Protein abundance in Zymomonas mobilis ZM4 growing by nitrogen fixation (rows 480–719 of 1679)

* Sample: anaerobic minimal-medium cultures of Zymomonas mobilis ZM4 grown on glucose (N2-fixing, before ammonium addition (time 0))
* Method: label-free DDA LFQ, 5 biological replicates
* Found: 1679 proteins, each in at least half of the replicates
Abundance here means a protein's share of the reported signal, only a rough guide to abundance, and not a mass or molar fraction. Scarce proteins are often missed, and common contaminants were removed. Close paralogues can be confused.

480. purQ – Phosphoribosylformylglycinamidine synthase subunit PurQ	0.033%
481. ZMO0145 – Peptidase M28	0.033%
482. ZMO1198 – 5-aminolevulinate synthase	0.033%
483. pyrH – Uridylate kinase	0.033%
484. ZMO1866 – Beta-lactamase domain protein	0.033%
485. trpA – Tryptophan synthase alpha chain	0.033%
486. ZMO1085 – Cellulose synthase operon C domain protein	0.032%
487. ZMO0176 – Transketolase	0.032%
488. ZMO1895 – PfkB domain protein	0.032%
489. ZMO0256	0.032%
490. proA – Gamma-glutamyl phosphate reductase	0.032%
491. rppH – RNA pyrophosphohydrolase	0.032%
492. ZMO1740 – Glutathione peroxidase	0.032%
493. glmU – Bifunctional protein GlmU	0.032%
494. ZMO0999 – Threonylcarbamoyl-AMP synthase	0.032%
495. ZMO1722 – S-(hydroxymethyl)glutathione dehydrogenase	0.032%
496. ddh – 2-hydroxyacid dehydrogenase homolog	0.031%
497. ZMO0086 – GTP pyrophosphokinase rsh	0.031%
498. ZMO1831 – NifQ family protein	0.031%
499. ZMO1646	0.031%
500. mscL – Large-conductance mechanosensitive channel	0.031%
501. ZMO1374 – NAD-dependent epimerase/dehydratase	0.031%
502. dapB – 4-hydroxy-tetrahydrodipicolinate reductase	0.031%
503. ZMO1460 – 3-mercaptopyruvate sulfurtransferase	0.031%
504. ZMO1556 – Glutamate--cysteine ligase	0.031%
505. ZMO0627 – Uncharacterized protein	0.031%
506. ZMO1408 – Peptidase S9B dipeptidylpeptidase IV domain protein	0.031%
507. ZMO1835 – Homocitrate synthase	0.031%
508. ZMO1489 – 3-deoxy-D-manno-octulosonate cytidylyltransferase	0.031%
509. hisE – Phosphoribosyl-ATP pyrophosphatase	0.031%
510. ZMO0582 – tetrahydrofolate synthase	0.03%
511. ZMO1323 – histidine kinase	0.03%
512. fabZ – 3-hydroxyacyl-[acyl-carrier-protein] dehydratase FabZ	0.03%
513. ZMO1933 – Type I restriction modification DNA specificity domain-containing protein	0.03%
514. ZMO0062 – Aldo/keto reductase	0.03%
515. ZMO0964 – RND efflux system, outer membrane lipoprotein, NodT family	0.03%
516. ZMO0911 – Polysaccharide export protein	0.03%
517. ZMO0779 – Efflux transporter, RND family, MFP subunit	0.03%
518. ZMO1511 – DUF4167 domain-containing protein	0.03%
519. ZMO0559 – ATPase	0.029%
520. ZMO0668 – ATP synthase F(0) sector subunit c	0.029%
521. ZMO1808 – Uncharacterized protein	0.029%
522. ZMO1299 – Capsular polysaccharide biosynthesis protein	0.029%
523. ZMO0423 – FeS assembly protein SufB	0.029%
524. ZMO1525 – RND efflux system, outer membrane lipoprotein, NodT family	0.029%
525. argB – Acetylglutamate kinase	0.029%
526. leuD – 3-isopropylmalate dehydratase small subunit	0.029%
527. ZMO1430 – Efflux transporter, RND family, MFP subunit	0.029%
528. rsfS – Ribosomal silencing factor RsfS	0.028%
529. pyrB – Aspartate carbamoyltransferase catalytic subunit	0.028%
530. ZMO1552	0.028%
531. ZMO1963 – Citrate synthase	0.028%
532. ZMO0035 – Ankyrin	0.028%
533. ZMO0198	0.028%
534. nifW – Nitrogenase-stabilizing/protective protein NifW	0.028%
535. ZMO0776 – Methyltransferase type 12	0.028%
536. ZMO1475 – TonB-dependent receptor plug	0.028%
537. murG – UDP-N-acetylglucosamine--N-acetylmuramyl-(pentapeptide) pyrophosphoryl-undecaprenol N-acetylglucosamine transferase	0.028%
538. ZMO0425 – FeS assembly ATPase SufC	0.028%
539. ZMO0281 – Transcriptional regulator, TetR family	0.028%
540. phoU – Phosphate-specific transport system accessory protein PhoU homolog	0.027%
541. lpd – Dihydrolipoyl dehydrogenase	0.027%
542. ZMO0286 – 26 kDa periplasmic immunogenic protein	0.027%
543. ZMO0974 – Hopanoid biosynthesis associated protein HpnK	0.027%
544. ZMO0654 – Chitooligosaccharide deacetylase	0.027%
545. ZMO0487 – HpcH/HpaI aldolase	0.027%
546. ZMO1842 – FAD:protein FMN transferase	0.027%
547. ZMO0499 – Penicillin-binding protein, 1A family	0.027%
548. ZMO1100 – Nucleotidyl transferase	0.027%
549. ZMO1815 – TonB-dependent siderophore receptor	0.027%
550. ZMO0087 – Uncharacterized protein	0.027%
551. ZMO0125 – Cys-tRNA(Pro)/Cys-tRNA(Cys) deacylase	0.027%
552. ZMO0232 – RNA methyltransferase, TrmH family, group 3	0.027%
553. ribH – 6,7-dimethyl-8-ribityllumazine synthase	0.027%
554. ZMO0572 – ABC transporter, conserved site	0.026%
555. ZMO1705 – Thioredoxin domain protein	0.026%
556. accA – Acetyl-coenzyme A carboxylase carboxyl transferase subunit alpha	0.026%
557. ZMO0511 – Uncharacterized acyl-CoA thioester hydrolase ZMO0511	0.026%
558. ZMO0629 – Flagellin	0.026%
559. lysA – Diaminopimelate decarboxylase	0.026%
560. ZMO1087 – Lytic murein transglycosylase	0.026%
561. ZMO1518 – Inositol monophosphatase	0.026%
562. gpsA – Glycerol-3-phosphate dehydrogenase [NAD(P)+]	0.026%
563. ZMO0387 – Phage major head protein	0.026%
564. ZMO1667 – Carboxyl-terminal protease	0.026%
565. ZMO1763 – Uncharacterized protein	0.026%
566. ZMO1348	0.026%
567. glmM – Phosphoglucosamine mutase	0.026%
568. ZMO0072 – NHL repeat-containing protein	0.026%
569. ZMO1389 – Cytochrome c biogenesis protein transmembrane region	0.025%
570. ZMO0353 – 4-diphosphocytidyl-2C-methyl-D-erythritol synthase	0.025%
571. proB – Glutamate 5-kinase	0.025%
572. ZMO1283 – Transcriptional regulator, LacI family	0.025%
573. ZMO1876 – DUF2497 domain-containing protein	0.025%
574. ZMO1993 – Alcohol dehydrogenase GroES domain protein	0.025%
575. ZMO0041	0.025%
576. ZMO1385 – Toxic anion resistance family protein	0.025%
577. ihfA – Integration host factor subunit alpha	0.025%
578. ZMO0432 – Arginase/agmatinase/formiminoglutamase	0.025%
579. ZMO1214 – DEAD-box ATP-dependent RNA helicase RhpA	0.024%
580. ZMO0287 – Efflux transporter, RND family, MFP subunit	0.024%
581. ZMO1135 – Peptidase U62 modulator of DNA gyrase	0.024%
582. ZMO0867 – Hopanoid-associated sugar epimerase	0.024%
583. ZMO0131 – Metallophosphoesterase	0.024%
584. ZMO0325 – Beta-barrel assembly complex subunit BamF	0.024%
585. ZMO0410 – Hsp33 protein	0.024%
586. ZMO1060 – Superoxide dismutase	0.024%
587. murE – UDP-N-acetylmuramoyl-L-alanyl-D-glutamate--2,6-diaminopimelate ligase	0.024%
588. hisG – ATP phosphoribosyltransferase	0.024%
589. ZMO1845 – PhnA protein	0.024%
590. ZMO0865 – Replicative DNA helicase	0.024%
591. ZMO1441 – FAD dependent oxidoreductase	0.024%
592. ZMO0896 – PAS domain-containing protein	0.024%
593. ZMO0603 – Flagellar motor protein MotA	0.023%
594. hisF – Imidazole glycerol phosphate synthase subunit HisF	0.023%
595. ZMO0764 – Palmitoyl-protein thioesterase ABHD10, mitochondrial	0.023%
596. yidC – Membrane protein insertase YidC	0.023%
597. surE – 5'-nucleotidase SurE	0.023%
598. ZMO1047 – Phosphate-binding protein PstS	0.022%
599. ZMO1873 – Glutaredoxin	0.022%
600. ZMO1934 – N-6 DNA methylase	0.022%
601. ZMO0743	0.022%
602. hisH – Imidazole glycerol phosphate synthase subunit HisH	0.022%
603. ZMO1420	0.022%
604. ZMO1521 – Uncharacterized protein	0.022%
605. ZMO0148 – DUF2141 domain-containing protein	0.022%
606. ZMO0576 – Pseudouridine synthase	0.022%
607. ZMO1439 – Nitrilase/cyanide hydratase and apolipoprotein N-acyltransferase	0.022%
608. ZMO0708	0.022%
609. tgt – Queuine tRNA-ribosyltransferase	0.022%
610. ZMO2041	0.022%
611. ZMO1033 – Cyclopropane-fatty-acyl-phospholipid synthase	0.022%
612. ZMO0916 – Heavy metal transport/detoxification protein	0.022%
613. ZMO0760 – Glyoxalase/bleomycin resistance protein/dioxygenase	0.022%
614. ZMO0634 – Flagellar M-ring protein FliF	0.022%
615. ZMO0442 – HAD-superfamily hydrolase, subfamily IA, variant 3	0.022%
616. ZMO1758	0.021%
617. ZMO0558 – Glucose sorbosone dehydrogenase	0.021%
618. ZMO1003 – hydroxymethylpyrimidine kinase	0.021%
619. ZMO1233 – mannose-1-phosphate guanylyltransferase	0.021%
620. ZMO0570	0.021%
621. ZMO1651 – phosphoenolpyruvate--protein phosphotransferase	0.021%
622. ispE – 4-diphosphocytidyl-2-C-methyl-D-erythritol kinase	0.021%
623. prfA – Peptide chain release factor 1	0.021%
624. ZMO0140 – protein-tyrosine-phosphatase	0.021%
625. ZMO1016 – Mammalian cell entry related domain protein	0.021%
626. ZMO0019 – Heparinase II/III family protein	0.021%
627. ZMOp212	0.021%
628. phoD – Alkaline phosphatase PhoD	0.021%
629. ZMO1538 – DNA polymerase III subunit alpha	0.021%
630. ZMO0393 – Uncharacterized protein	0.021%
631. ZMO0945 – Aldose 1-epimerase	0.02%
632. ZMO0805 – NLP/P60 protein	0.02%
633. ZMO1573 – Dyp-type peroxidase family	0.02%
634. ZMO0414 – MJ0042 family finger-like protein	0.02%
635. ZMO0920 – C-type lysozyme inhibitor domain-containing protein	0.02%
636. rimP – Ribosome maturation factor RimP	0.02%
637. ZMO0345 – Endonuclease/exonuclease/phosphatase	0.02%
638. ZMO0439 – Pseudouridine synthase	0.02%
639. ZMO0908 – Lipopolysaccharide biosynthesis protein	0.02%
640. ZMO0221 – Transcriptional regulator, CarD family	0.02%
641. ZMO1384	0.02%
642. ZMO0778 – Acriflavin resistance protein	0.02%
643. ZMO1436 – DUF3576 domain-containing protein	0.02%
644. ZMO0201 – Glutamine amidotransferase of anthranilate synthase	0.02%
645. ZMOp325	0.02%
646. ZMO1703 – Ubiquinone biosynthesis hydroxylase, UbiH/UbiF/VisC/COQ6 family	0.02%
647. glyQ – Glycine--tRNA ligase alpha subunit	0.02%
648. ZMO1429 – RND efflux system, outer membrane lipoprotein, NodT family	0.02%
649. ZMO0655 – adenosine deaminase	0.02%
650. ZMO1096	0.02%
651. ZMO1251 – DUF3617 family protein	0.02%
652. ZMO1747 – Methylenetetrahydrofolate reductase	0.02%
653. ZMO1861 – 2-nitropropane dioxygenase NPD	0.019%
654. ZMO0312 – Amidohydrolase	0.019%
655. ZMO0666 – DUF1318 domain-containing protein	0.019%
656. ZMO1387 – Two component transcriptional regulator, winged helix family	0.019%
657. dnaJ – Chaperone protein DnaJ	0.019%
658. ZMO1177 – Regulatory protein VirG	0.019%
659. ZMO1760 – Extracellular ligand-binding receptor	0.019%
660. ZMO0426 – SufBD protein	0.019%
661. ZMO1813	0.019%
662. cysD – Sulfate adenylyltransferase subunit 2	0.019%
663. ZMO0115 – Probable branched-chain-amino-acid aminotransferase	0.019%
664. kup – Probable potassium transport system protein Kup	0.019%
665. aroC – Chorismate synthase	0.019%
666. ZMO0827	0.019%
667. ZMO0565 – ATP-dependent helicase HrpB	0.019%
668. ZMO1656 – Transcriptional regulator, XRE family	0.019%
669. ZMOp124	0.018%
670. ZMO1491 – Outer membrane protein beta-barrel domain-containing protein	0.018%
671. ZMOp221	0.018%
672. ZMO1569 – Pyruvate formate-lyase-activating enzyme	0.018%
673. ZMO1228 – Dipeptide epimerase	0.018%
674. ZMO0114 – Glutamine amidotransferase of anthranilate synthase	0.018%
675. ZMO0583	0.018%
676. mnmA – tRNA-specific 2-thiouridylase MnmA	0.018%
677. ZMO0971 – Adenine deaminase	0.018%
678. zrp – HTH-type transcriptional regulator Zrp	0.018%
679. ZMO1800 – Phenazine biosynthesis protein PhzF family	0.018%
680. ZMO0840 – Sporulation domain protein	0.018%
681. ZMO1604 – Phosphodiesterase I	0.018%
682. ZMO1211 – Pyridine nucleotide-disulfide oxidoreductase dimerization region	0.018%
683. ZMO1105 – histidine kinase	0.018%
684. ligA – DNA ligase	0.018%
685. rnd – Ribonuclease D	0.018%
686. ZMO0311	0.018%
687. ZMO0821 – Pyridoxal-5'-phosphate-dependent protein beta subunit	0.018%
688. ZMO0162 – Protein TolR	0.018%
689. secB – Protein-export protein SecB	0.018%
690. rlmN – Dual-specificity RNA methyltransferase RlmN	0.018%
691. ZMO1370 – N-carbamoylputrescine amidase	0.018%
692. ZMO1805 – phosphoglycolate phosphatase	0.017%
693. uvrB – UvrABC system protein B	0.017%
694. ZMO0719 – Lytic transglycosylase catalytic	0.017%
695. ZMO0161 – MotA/TolQ/ExbB proton channel	0.017%
696. ZMO1576 – Short-chain dehydrogenase/reductase SDR	0.017%
697. ZMO0350 – ParB-like nuclease	0.017%
698. ZMO0602 – OmpA/MotB domain protein	0.017%
699. dut – Deoxyuridine 5'-triphosphate nucleotidohydrolase	0.017%
700. ZMO1063 – Phage shock protein A, PspA	0.017%
701. ZMOp126	0.017%
702. ZMO0298 – Uncharacterized protein	0.017%
703. ZMO1285 – Glucose-methanol-choline oxidoreductase	0.017%
704. ZMO1848 – Periplasmic binding protein	0.017%
705. ZMO0899	0.017%
706. ZMO1235 – Ferric uptake regulator, Fur family	0.017%
707. ZMO0716 – Polyphosphate kinase-2-related domain-containing protein	0.017%
708. queF – NADPH-dependent 7-cyano-7-deazaguanine reductase	0.017%
709. ZMO1738 – Two component transcriptional regulator, LytTR family	0.016%
710. ZMO1678 – prephenate dehydratase	0.016%
711. ZMO0335 – ATPase MipZ	0.016%
712. ZMO0757 – TPR repeat-containing protein	0.016%
713. ZMO0853 – Peptidyl-prolyl cis-trans isomerase	0.016%
714. gmk – Guanylate kinase	0.016%
715. ZMO0399 – Peptidase S74 domain-containing protein	0.016%
716. ZMO1192 – Molybdopterin-synthase adenylyltransferase	0.016%
717. dapF – Diaminopimelate epimerase	0.016%
718. ZMO1870 – Probable nicotinate-nucleotide pyrophosphorylase [carboxylating]	0.016%
719. rph – Ribonuclease PH	0.016%